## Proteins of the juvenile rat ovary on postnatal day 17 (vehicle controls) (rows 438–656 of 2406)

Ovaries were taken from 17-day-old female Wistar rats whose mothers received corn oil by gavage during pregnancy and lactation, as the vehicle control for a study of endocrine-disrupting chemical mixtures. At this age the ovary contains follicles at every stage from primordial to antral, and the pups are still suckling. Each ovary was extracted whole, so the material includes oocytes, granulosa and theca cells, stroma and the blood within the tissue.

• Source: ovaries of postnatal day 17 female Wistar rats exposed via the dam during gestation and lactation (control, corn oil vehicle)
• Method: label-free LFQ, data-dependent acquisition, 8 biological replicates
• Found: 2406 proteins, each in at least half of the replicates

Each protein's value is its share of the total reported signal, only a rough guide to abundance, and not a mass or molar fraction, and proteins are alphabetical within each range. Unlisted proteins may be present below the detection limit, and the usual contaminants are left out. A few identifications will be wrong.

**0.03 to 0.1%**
• Acsf2
• Actl6a
• Add1
• Aifm1
• Ap2b1
• Apoa4
• Arhgap1
• Bcat2
• Calb2
• Calu
• Capzb
• Cat
• Col4a1
• Copb2
• Copg1
• Cox6b1
• Dars1
• Dazap1
• Dcn
• Ddah2
• Ddb1
• Decr1
• Des
• Dnaja2
• Dnpep
• Ech1
• Eci1
• Eif4g1
• Erp44
• Fbn1
• Fgg
• Fkbp1a
• Fkbp3
• Fscn1
• Glo1
• Gls
• Gstm7
• Gsto1
• H1-5
• Hk1
• Hmgb2
• Hnrnpul1
• Hspg2
• Iah1
• Inha
• Kars1
• Mapk3
• Mcm7
• Mfap4
• Mybbp1a
• Myo1c
• Nans
• Nap1l4
• Ndrg2
• Ndufa9
• Ndufs1
• Nedd8
• Niban1
• Nid1
• Nit2
• Otub1
• P02262, Histone H2A type 1
• P11517, Hemoglobin subunit beta-2
• Pcna
• Pfas
• Pfn2
• Poglut3
• Postn
• Ppid
• Prkaca
• Psma2
• Psma5
• Psmc3
• Ptbp3
• Rap1b
• Rhoa
• Rpl13
• Rpl22
• Rpl27a
• Rpl31
• Rpl38
• Rplp2
• Rps11
• Rtcb
• Sae1
• Scarb1
• Septin9
• Serpinb6
• Serpinc1
• Sf3a3
• Slc25a11
• Sptbn1
• Tgfbi
• Tufm
• Txnl1
• Uba2
• Uggt1
• Vps35
• Vwa5a
• Ywhah
• Zp1

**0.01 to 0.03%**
• A1m
• Abracl
• Acot2
• Actr2
• Adk
• Ak2
• Akr1b7
• Akr7a2
• Ap2m1
• Api5
• Apoe
• Apoh
• Arpc1a
• Arpc1b
• Arpc4
• Blvrb
• Ca2
• Capns1
• Caprin1
• Cnn1
• Col1a2
• Col6a5
• Copb1
• Cotl1
• Cpq
• Crym
• Dnm1l
• Dynll1
• Eftud2
• Eif2s3
• Eif3d
• Eif4e
• Eif4h
• Elp2
• Erp29
• Fabp3
• Fermt2
• Fkbp10
• Flnc
• Fuca1
• Gamt
• Gars1
• Gcn1
• Glrx3
• Gmps
• Gnb1
• Gtf2i
• Hao2
• Hdgf
• Hibadh
• Hnrnpdl
• Hnrnpll
• Immt
• Itgb1
• Itih1
• Itpa
• Khdrbs1
• Lypla1
• Mcm3
• Mcm4
• Me2
• Mov10
• Mrc2
• Mtpn
• Naxe
• Ndufa10
• Ndufs7
• Ndufv1
• Nedd4
• Nme1
• Pafah1b3
• Pcyox1
• Pfkl
• Phgdh
• Plg
• Ppp2r4
• Prep
• Prkcsh
• Psap
• Psmb5
• Psmb6
• Psmc5
• Psmd13
• Psmd14
• Psmd3
• Ptgr2
• Ptgr3
• Rad23b
• Rbbp9
• Rcc2
• Rpl14
• Rpl18
• Rpl21
• Rpl23a
• Rpl32
• S100a10
• Sec13
• Serbp1
• Sf1
• Sf3b3
• Sf3b4
• Sh3bgrl
• Shmt1
• Shmt2
• Snrpd1
• Snrpd3
• Snrpe
• Snu13
• Sparc
• Star
• Tkfc
• Ube2d2/Ube2d3
• Usp14
• Vapa
• Vat1
• Vcan
• Xpnpep1
• Ybx1